## Proteome of human MDA-MB-231 breast cancer cells after 30 min of DMSO vehicle (1 to 433 of 9108)

MDA-MB-231 is a triple-negative breast cancer cell line with mesenchymal features. Here the cells were the vehicle control in a deubiquitinase inhibitor study and were exposed only to DMSO for 30 minutes before whole-cell lysis and label-free proteomics.

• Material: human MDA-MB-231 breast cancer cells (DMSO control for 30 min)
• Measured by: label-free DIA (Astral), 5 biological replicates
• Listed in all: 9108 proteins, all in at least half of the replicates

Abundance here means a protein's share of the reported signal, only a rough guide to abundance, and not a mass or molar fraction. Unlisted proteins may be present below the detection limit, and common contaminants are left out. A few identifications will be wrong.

| rank | symbol | abundance (ppm) | detected in |
| --- | --- | --- | --- |
| 1 | ACTB | 29000 | 5/5 |
| 2 | H2BC18/H2BC9/H2BC12/… | 21000 | 5/5 |
| 3 | TUBB6 | 10000 | 5/5 |
| 4 | VIM | 9000 | 5/5 |
| 5 | GAPDH | 8600 | 5/5 |
| 6 | TXN | 8300 | 5/5 |
| 7 | ENO1 | 7900 | 5/5 |
| 8 | HSP90AA1 | 7700 | 5/5 |
| 9 | PKM | 7600 | 5/5 |
| 10 | PPIA | 7500 | 5/5 |
| 11 | TUBB3 | 6800 | 5/5 |
| 12 | CFL1 | 5700 | 5/5 |
| 13 | TUBB4B | 5700 | 5/5 |
| 14 | H2BC1 | 5700 | 5/5 |
| 15 | YWHAE | 5500 | 5/5 |
| 16 | TUBB | 5200 | 5/5 |
| 17 | TUBA1C | 5000 | 5/5 |
| 18 | PFN1 | 4800 | 5/5 |
| 19 | ANXA2 | 4800 | 5/5 |
| 20 | H4C1 | 4600 | 5/5 |
| 21 | TUBA4A | 4500 | 5/5 |
| 22 | ACTN4 | 4400 | 5/5 |
| 23 | HSP90AB1 | 4100 | 5/5 |
| 24 | LDHA | 4000 | 5/5 |
| 25 | H1-2 | 3900 | 5/5 |
| 26 | MYL6 | 3900 | 5/5 |
| 27 | S100A6 | 3800 | 5/5 |
| 28 | YWHAZ | 3700 | 5/5 |
| 29 | MIF | 3700 | 5/5 |
| 30 | HSPA8 | 3700 | 5/5 |
| 31 | S100A4 | 3700 | 5/5 |
| 32 | HSPA5 | 3500 | 5/5 |
| 33 | LGALS1 | 3300 | 5/5 |
| 34 | ALDOA | 3300 | 5/5 |
| 35 | HSP90B1 | 3300 | 5/5 |
| 36 | PGK1 | 3200 | 5/5 |
| 37 | S100A10 | 3100 | 5/5 |
| 38 | NPM1 | 3100 | 5/5 |
| 39 | ANXA1 | 3100 | 5/5 |
| 40 | H2BC26 | 3000 | 5/5 |
| 41 | H2AC11/H2AC7/H2AC12/… | 2900 | 5/5 |
| 42 | ANXA5 | 2800 | 5/5 |
| 43 | PRDX1 | 2800 | 5/5 |
| 44 | S100A11 | 2800 | 5/5 |
| 45 | CALR | 2800 | 5/5 |
| 46 | TPI1 | 2600 | 5/5 |
| 47 | RPLP2 | 2600 | 5/5 |
| 48 | RPLP1 | 2600 | 5/5 |
| 49 | AHNAK | 2500 | 5/5 |
| 50 | BANF1 | 2500 | 5/5 |
| 51 | SET | 2500 | 5/5 |
| 52 | PDIA3 | 2500 | 5/5 |
| 53 | HNRNPA2B1 | 2400 | 5/5 |
| 54 | MYH9 | 2400 | 5/5 |
| 55 | HSPB1 | 2300 | 5/5 |
| 56 | MDH2 | 2300 | 5/5 |
| 57 | CANX | 2300 | 5/5 |
| 58 | EEF1B2 | 2300 | 5/5 |
| 59 | KRT8 | 2300 | 5/5 |
| 60 | KRT19 | 2300 | 5/5 |
| 61 | H2AX | 2300 | 5/5 |
| 62 | NME2 | 2200 | 5/5 |
| 63 | LMNA | 2100 | 5/5 |
| 64 | MYL12A | 2100 | 5/5 |
| 65 | KRT18 | 2100 | 5/5 |
| 66 | ENO3 | 2100 | 3/5 |
| 67 | MYL6B | 2100 | 5/5 |
| 68 | TPM4 | 2000 | 5/5 |
| 69 | NME1 | 2000 | 5/5 |
| 70 | HNRNPA1 | 2000 | 5/5 |
| 71 | EIF5A | 2000 | 5/5 |
| 72 | RPS27A | 2000 | 5/5 |
| 73 | PGAM1 | 1900 | 5/5 |
| 74 | TAGLN2 | 1900 | 5/5 |
| 75 | CALM1/CALM2/CALM3 | 1700 | 5/5 |
| 76 | PTGES3 | 1700 | 5/5 |
| 77 | FKBP1A | 1700 | 5/5 |
| 78 | HLA-C | 1700 | 5/5 |
| 79 | EEF1D | 1700 | 5/5 |
| 80 | EEF2 | 1700 | 5/5 |
| 81 | NAP1L1 | 1700 | 5/5 |
| 82 | CLIC1 | 1600 | 5/5 |
| 83 | SOD1 | 1600 | 5/5 |
| 84 | EIF4A1 | 1600 | 5/5 |
| 85 | TUBA8 | 1600 | 5/5 |
| 86 | HNRNPK | 1600 | 5/5 |
| 87 | PPIB | 1500 | 5/5 |
| 88 | TGM2 | 1500 | 5/5 |
| 89 | LDHB | 1500 | 5/5 |
| 90 | RPS13 | 1500 | 5/5 |
| 91 | ACTN1 | 1500 | 5/5 |
| 92 | SH3BGRL3 | 1500 | 5/5 |
| 93 | P4HB | 1500 | 5/5 |
| 94 | SLC25A6 | 1500 | 5/5 |
| 95 | GSTP1 | 1500 | 5/5 |
| 96 | RPS3A | 1500 | 5/5 |
| 97 | SUMO3 | 1500 | 5/5 |
| 98 | ANXA6 | 1400 | 5/5 |
| 99 | PTBP1 | 1400 | 5/5 |
| 100 | HINT1 | 1400 | 5/5 |
| 101 | ATP5F1B | 1400 | 5/5 |
| 102 | RPS20 | 1400 | 5/5 |
| 103 | PRDX6 | 1400 | 5/5 |
| 104 | SERPINH1 | 1400 | 5/5 |
| 105 | B2M | 1400 | 5/5 |
| 106 | HSPD1 | 1300 | 5/5 |
| 107 | RAN | 1300 | 5/5 |
| 108 | YWHAQ | 1300 | 5/5 |
| 109 | PLP2 | 1300 | 5/5 |
| 110 | RPL7 | 1300 | 5/5 |
| 111 | TKT | 1300 | 5/5 |
| 112 | PARK7 | 1300 | 5/5 |
| 113 | TPT1 | 1300 | 5/5 |
| 114 | RPL5 | 1300 | 5/5 |
| 115 | HNRNPU | 1300 | 5/5 |
| 116 | FLNA | 1300 | 5/5 |
| 117 | MSN | 1300 | 5/5 |
| 118 | YWHAB | 1300 | 5/5 |
| 119 | HMGB1 | 1200 | 5/5 |
| 120 | EEF1G | 1200 | 5/5 |
| 121 | DBI | 1200 | 5/5 |
| 122 | VCP | 1200 | 5/5 |
| 123 | PDIA6 | 1200 | 5/5 |
| 124 | FLNB | 1200 | 5/5 |
| 125 | SFN | 1200 | 5/5 |
| 126 | EZR | 1200 | 5/5 |
| 127 | NCL | 1200 | 5/5 |
| 128 | C1QBP | 1200 | 5/5 |
| 129 | CAPG | 1200 | 5/5 |
| 130 | RPS12 | 1200 | 5/5 |
| 131 | KRT7 | 1200 | 5/5 |
| 132 | HNRNPH1 | 1100 | 5/5 |
| 133 | HNRNPD | 1100 | 5/5 |
| 134 | LASP1 | 1100 | 5/5 |
| 135 | NAMPT | 1100 | 5/5 |
| 136 | CLTC | 1100 | 5/5 |
| 137 | PEBP1 | 1100 | 5/5 |
| 138 | RPL15 | 1100 | 5/5 |
| 139 | G6PD | 1100 | 5/5 |
| 140 | PSMA5 | 1100 | 5/5 |
| 141 | RPSA | 1000 | 5/5 |
| 142 | RPL27A | 1000 | 5/5 |
| 143 | IQGAP1 | 1000 | 5/5 |
| 144 | LGALS3 | 1000 | 5/5 |
| 145 | FASN | 1000 | 5/5 |
| 146 | RPS19 | 1000 | 5/5 |
| 147 | MACROH2A1 | 1000 | 5/5 |
| 148 | CAV1 | 1000 | 5/5 |
| 149 | HNRNPDL | 1000 | 5/5 |
| 150 | MYL9 | 980 | 5/5 |
| 151 | TALDO1 | 970 | 5/5 |
| 152 | VCL | 950 | 5/5 |
| 153 | GANAB | 940 | 5/5 |
| 154 | RPS28 | 940 | 5/5 |
| 155 | CSTB | 930 | 5/5 |
| 156 | RPS8 | 930 | 5/5 |
| 157 | PPP2R1A | 910 | 5/5 |
| 158 | RPL10A | 900 | 5/5 |
| 159 | CALU | 900 | 5/5 |
| 160 | SRSF3 | 900 | 5/5 |
| 161 | CD44 | 890 | 5/5 |
| 162 | KPNB1 | 890 | 5/5 |
| 163 | GLO1 | 890 | 5/5 |
| 164 | RPL23A | 890 | 5/5 |
| 165 | RPS18 | 890 | 5/5 |
| 166 | GDI2 | 880 | 5/5 |
| 167 | RPS5 | 880 | 5/5 |
| 168 | PABPC4 | 860 | 5/5 |
| 169 | PSME1 | 860 | 5/5 |
| 170 | PRDX3 | 860 | 5/5 |
| 171 | CNN3 | 850 | 5/5 |
| 172 | STMN1 | 850 | 5/5 |
| 173 | RPL14 | 850 | 5/5 |
| 174 | TXNDC5 | 850 | 5/5 |
| 175 | MT2A | 840 | 5/5 |
| 176 | FUS | 840 | 5/5 |
| 177 | XRCC6 | 840 | 5/5 |
| 178 | HSPA9 | 830 | 5/5 |
| 179 | PLEC | 820 | 5/5 |
| 180 | RPL26 | 820 | 5/5 |
| 181 | RPL6 | 820 | 5/5 |
| 182 | NAP1L4 | 810 | 5/5 |
| 183 | SRSF7 | 810 | 5/5 |
| 184 | HMGB2 | 800 | 5/5 |
| 185 | RPL8 | 800 | 5/5 |
| 186 | HNRNPC | 790 | 5/5 |
| 187 | RPS7 | 780 | 5/5 |
| 188 | RBM3 | 780 | 5/5 |
| 189 | ITGB1 | 780 | 5/5 |
| 190 | RPS25 | 780 | 5/5 |
| 191 | RPL17 | 780 | 5/5 |
| 192 | RPL19 | 770 | 5/5 |
| 193 | ATP5F1A | 770 | 5/5 |
| 194 | ANP32B | 770 | 5/5 |
| 195 | VDAC1 | 770 | 5/5 |
| 196 | PRDX5 | 770 | 5/5 |
| 197 | HSPA1L | 760 | 5/5 |
| 198 | HSPA1A/HSPA1B | 760 | 5/5 |
| 199 | CAPNS1 | 760 | 5/5 |
| 200 | ATOX1 | 760 | 5/5 |
| 201 | SPTAN1 | 760 | 5/5 |
| 202 | LRRC59 | 760 | 5/5 |
| 203 | RPS27 | 750 | 5/5 |
| 204 | GPI | 750 | 5/5 |
| 205 | RPS17 | 750 | 5/5 |
| 206 | RCN1 | 740 | 5/5 |
| 207 | TLN1 | 740 | 5/5 |
| 208 | PPA1 | 740 | 5/5 |
| 209 | RPL7A | 730 | 5/5 |
| 210 | ANP32A | 730 | 5/5 |
| 211 | DSTN | 730 | 5/5 |
| 212 | RPS4X | 720 | 5/5 |
| 213 | SERBP1 | 720 | 5/5 |
| 214 | TARS1 | 720 | 5/5 |
| 215 | RPL13 | 720 | 5/5 |
| 216 | YBX1 | 720 | 5/5 |
| 217 | RHOC | 720 | 5/5 |
| 218 | HSPA6 | 720 | 5/5 |
| 219 | NIBAN2 | 710 | 5/5 |
| 220 | HSPE1 | 710 | 5/5 |
| 221 | HLA-A | 710 | 5/5 |
| 222 | PAFAH1B2 | 710 | 5/5 |
| 223 | KHDRBS1 | 710 | 5/5 |
| 224 | STIP1 | 710 | 5/5 |
| 225 | RPL3 | 710 | 5/5 |
| 226 | RPS9 | 710 | 5/5 |
| 227 | RPS2 | 710 | 5/5 |
| 228 | TAF15 | 710 | 5/5 |
| 229 | NUTF2 | 700 | 5/5 |
| 230 | RANBP1 | 700 | 5/5 |
| 231 | SND1 | 700 | 5/5 |
| 232 | RPS6 | 700 | 5/5 |
| 233 | PCBP1 | 690 | 5/5 |
| 234 | HNRNPF | 690 | 5/5 |
| 235 | TPD52L2 | 690 | 5/5 |
| 236 | RPS24 | 690 | 5/5 |
| 237 | APEX1 | 690 | 5/5 |
| 238 | RPL11 | 690 | 5/5 |
| 239 | MARCKS | 690 | 5/5 |
| 240 | RACK1 | 690 | 5/5 |
| 241 | RPS21 | 690 | 5/5 |
| 242 | WDR1 | 690 | 5/5 |
| 243 | RPL24 | 690 | 5/5 |
| 244 | PSME2 | 690 | 5/5 |
| 245 | UBA1 | 680 | 5/5 |
| 246 | PSMA7 | 680 | 5/5 |
| 247 | CCT3 | 680 | 5/5 |
| 248 | RTN4 | 680 | 5/5 |
| 249 | EIF4A3 | 680 | 5/5 |
| 250 | ACLY | 670 | 5/5 |
| 251 | RAB15 | 670 | 5/5 |
| 252 | H2AZ1/H2AZ2 | 670 | 5/5 |
| 253 | RAB1A | 670 | 5/5 |
| 254 | DDX39B | 670 | 5/5 |
| 255 | GSTO1 | 670 | 5/5 |
| 256 | ARF1 | 670 | 5/5 |
| 257 | H3-3A | 670 | 5/5 |
| 258 | CTSD | 670 | 5/5 |
| 259 | RPL12 | 660 | 5/5 |
| 260 | RPL18 | 660 | 5/5 |
| 261 | PLIN3 | 650 | 5/5 |
| 262 | MAPRE1 | 650 | 5/5 |
| 263 | PDIA4 | 650 | 5/5 |
| 264 | NDRG1 | 640 | 5/5 |
| 265 | HNRNPA3 | 640 | 5/5 |
| 266 | PCNA | 640 | 5/5 |
| 267 | HNRNPM | 640 | 5/5 |
| 268 | PRKCSH | 640 | 5/5 |
| 269 | GSN | 640 | 5/5 |
| 270 | DPYSL2 | 630 | 5/5 |
| 271 | RPLP0 | 620 | 5/5 |
| 272 | MDH1 | 620 | 5/5 |
| 273 | RPL21 | 620 | 5/5 |
| 274 | CAPZB | 620 | 5/5 |
| 275 | RPL32 | 620 | 5/5 |
| 276 | PGD | 610 | 5/5 |
| 277 | HNRNPR | 610 | 5/5 |
| 278 | EMP3 | 600 | 5/5 |
| 279 | PSMA6 | 600 | 5/5 |
| 280 | RPS3 | 600 | 5/5 |
| 281 | PEA15 | 600 | 5/5 |
| 282 | SLC25A3 | 600 | 5/5 |
| 283 | RPL10 | 600 | 5/5 |
| 284 | RPL31 | 590 | 5/5 |
| 285 | HNRNPL | 590 | 5/5 |
| 286 | HYOU1 | 590 | 5/5 |
| 287 | IFITM3 | 590 | 5/5 |
| 288 | RPS10 | 590 | 5/5 |
| 289 | SSR4 | 590 | 5/5 |
| 290 | S100A16 | 590 | 5/5 |
| 291 | RPL9 | 590 | 5/5 |
| 292 | CAPZA1 | 590 | 5/5 |
| 293 | RPL4 | 580 | 5/5 |
| 294 | ATP1A1 | 580 | 5/5 |
| 295 | DDX5 | 580 | 5/5 |
| 296 | ARPC5 | 580 | 5/5 |
| 297 | PLS3 | 580 | 5/5 |
| 298 | GSS | 580 | 5/5 |
| 299 | S100A2 | 580 | 5/5 |
| 300 | TES | 570 | 5/5 |
| 301 | CCT2 | 570 | 5/5 |
| 302 | WARS1 | 570 | 5/5 |
| 303 | TPM1 | 570 | 5/5 |
| 304 | G3BP1 | 570 | 5/5 |
| 305 | PSMA2 | 570 | 5/5 |
| 306 | CAP1 | 570 | 5/5 |
| 307 | SRSF4 | 560 | 5/5 |
| 308 | SYNCRIP | 560 | 5/5 |
| 309 | YWHAG | 560 | 5/5 |
| 310 | CUTA | 560 | 5/5 |
| 311 | ERO1A | 560 | 5/5 |
| 312 | PHB1 | 550 | 5/5 |
| 313 | UBE2V1 | 550 | 5/5 |
| 314 | EIF2S3 | 550 | 5/5 |
| 315 | HNRNPAB | 550 | 5/5 |
| 316 | TMED10 | 550 | 5/5 |
| 317 | CAVIN1 | 550 | 5/5 |
| 318 | MATR3 | 550 | 5/5 |
| 319 | EIF1B | 540 | 5/5 |
| 320 | CBX3 | 540 | 5/5 |
| 321 | PABPC1 | 540 | 5/5 |
| 322 | FDPS | 540 | 5/5 |
| 323 | SSR1 | 530 | 5/5 |
| 324 | AHCY | 530 | 5/5 |
| 325 | ACAT2 | 530 | 5/5 |
| 326 | CCT5 | 530 | 5/5 |
| 327 | RAC2 | 520 | 5/5 |
| 328 | RPS15A | 520 | 5/5 |
| 329 | FEN1 | 520 | 5/5 |
| 330 | ALYREF | 520 | 5/5 |
| 331 | SLC16A3 | 520 | 5/5 |
| 332 | CCT6A | 510 | 5/5 |
| 333 | ARHGDIA | 510 | 5/5 |
| 334 | UBE2N | 510 | 5/5 |
| 335 | RPS11 | 510 | 5/5 |
| 336 | SFPQ | 510 | 5/5 |
| 337 | MTPN | 510 | 5/5 |
| 338 | AKR1B1 | 500 | 5/5 |
| 339 | NT5E | 500 | 5/5 |
| 340 | SLC2A1 | 500 | 5/5 |
| 341 | CBR1 | 500 | 5/5 |
| 342 | HDGF | 490 | 5/5 |
| 343 | NUDC | 490 | 5/5 |
| 344 | HPCAL1 | 490 | 5/5 |
| 345 | RTN3 | 490 | 5/5 |
| 346 | ITGA3 | 480 | 5/5 |
| 347 | COPB1 | 480 | 5/5 |
| 348 | EHD1 | 480 | 5/5 |
| 349 | RNH1 | 480 | 5/5 |
| 350 | CPNE1 | 480 | 5/5 |
| 351 | CAPN2 | 480 | 5/5 |
| 352 | RBBP7 | 480 | 5/5 |
| 353 | CLIC4 | 470 | 5/5 |
| 354 | CD63 | 470 | 5/5 |
| 355 | RPS26 | 470 | 5/5 |
| 356 | RASAL2 | 470 | 5/5 |
| 357 | HLA-E | 470 | 5/5 |
| 358 | EIF6 | 470 | 5/5 |
| 359 | CSE1L | 470 | 5/5 |
| 360 | XRCC5 | 460 | 5/5 |
| 361 | ARF5 | 460 | 5/5 |
| 362 | SUB1 | 460 | 5/5 |
| 363 | CDC42 | 460 | 5/5 |
| 364 | ARPC1B | 450 | 5/5 |
| 365 | FLNC | 450 | 5/5 |
| 366 | ERP29 | 450 | 5/5 |
| 367 | TUT4 | 450 | 5/5 |
| 368 | CCT8 | 450 | 5/5 |
| 369 | RPN2 | 450 | 5/5 |
| 370 | AKR1C3 | 440 | 5/5 |
| 371 | RPS14 | 440 | 5/5 |
| 372 | EIF4H | 440 | 5/5 |
| 373 | CCT4 | 440 | 5/5 |
| 374 | DDT | 440 | 5/5 |
| 375 | SRSF2 | 440 | 5/5 |
| 376 | SLC25A5 | 440 | 5/5 |
| 377 | PFKP | 440 | 5/5 |
| 378 | CNN2 | 440 | 5/5 |
| 379 | VAPA | 430 | 5/5 |
| 380 | TMED9 | 430 | 5/5 |
| 381 | ENO2 | 430 | 5/5 |
| 382 | S100A13 | 430 | 5/5 |
| 383 | RPL18A | 430 | 5/5 |
| 384 | RPL29 | 430 | 5/5 |
| 385 | TMPO | 430 | 5/5 |
| 386 | RPS15 | 420 | 5/5 |
| 387 | AK1 | 420 | 5/5 |
| 388 | SSB | 420 | 5/5 |
| 389 | IDH1 | 420 | 5/5 |
| 390 | PTMA | 420 | 5/5 |
| 391 | LAP3 | 420 | 5/5 |
| 392 | NACA | 420 | 5/5 |
| 393 | IMPDH2 | 420 | 5/5 |
| 394 | CAST | 410 | 5/5 |
| 395 | SERPINB1 | 410 | 5/5 |
| 396 | PGRMC1 | 410 | 5/5 |
| 397 | PPP1CA | 410 | 5/5 |
| 398 | CCT7 | 410 | 5/5 |
| 399 | PSMB1 | 410 | 5/5 |
| 400 | MAP4 | 410 | 5/5 |
| 401 | HSPA4 | 410 | 5/5 |
| 402 | PDLIM1 | 410 | 5/5 |
| 403 | PA2G4 | 410 | 5/5 |
| 404 | PAICS | 410 | 5/5 |
| 405 | GLUD1 | 410 | 5/5 |
| 406 | ACTR1A | 410 | 5/5 |
| 407 | RPL22 | 400 | 5/5 |
| 408 | ARF4 | 400 | 5/5 |
| 409 | PSMB2 | 400 | 5/5 |
| 410 | DOCK7 | 400 | 5/5 |
| 411 | EHD2 | 400 | 5/5 |
| 412 | TCP1 | 400 | 5/5 |
| 413 | SSBP1 | 400 | 5/5 |
| 414 | PSMD2 | 400 | 5/5 |
| 415 | LMNB1 | 400 | 5/5 |
| 416 | TPM3 | 400 | 5/5 |
| 417 | ASAP1 | 400 | 5/5 |
| 418 | MANF | 400 | 5/5 |
| 419 | FABP5 | 400 | 5/5 |
| 420 | ANXA3 | 400 | 5/5 |
| 421 | PRDX2 | 390 | 5/5 |
| 422 | HLA-B | 390 | 5/5 |
| 423 | PPP1R14B | 390 | 5/5 |
| 424 | DHX9 | 390 | 5/5 |
| 425 | CARHSP1 | 390 | 5/5 |
| 426 | SEPTIN2 | 390 | 5/5 |
| 427 | CACYBP | 380 | 5/5 |
| 428 | PSMA3 | 380 | 5/5 |
| 429 | FKBP3 | 380 | 5/5 |
| 430 | SRSF1 | 380 | 5/5 |
| 431 | CYB5R3 | 380 | 5/5 |
| 432 | IPO5 | 380 | 5/5 |
| 433 | PYGB | 380 | 5/5 |

Vimentin, S100A4, S100A6, galectin-1 and annexins rank near the top, which fits the mesenchymal character of this line. Glycolytic enzymes, chaperones, histones and cytoskeletal proteins make up most of the other abundant entries. The elongation factor 1-alpha 2 entry probably also carries signal from the ubiquitous EEF1A1, with which it shares most peptides.